**PA14_01960, Putative RND efflux membrane fusion protein in Pseudomonas aeruginosa [A0A0H2ZJX6]**

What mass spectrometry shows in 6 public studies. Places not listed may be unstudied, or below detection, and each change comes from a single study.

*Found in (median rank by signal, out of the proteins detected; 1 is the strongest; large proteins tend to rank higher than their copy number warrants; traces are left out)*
  cultured cells  rank 980 of 2700 (5 studies, 590 to 1600)

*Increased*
  10 h vs 1 h of growth [Pseudomonas aeruginosa PA14 liquid cultures]: 1.7-fold (n=4)

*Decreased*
  nutrient-replete growth vs 48 h nitrogen starvation [Pseudomonas aeruginosa UCBPP-PA14 cells in MOPS minimal medium]: 3.2-fold (n=4)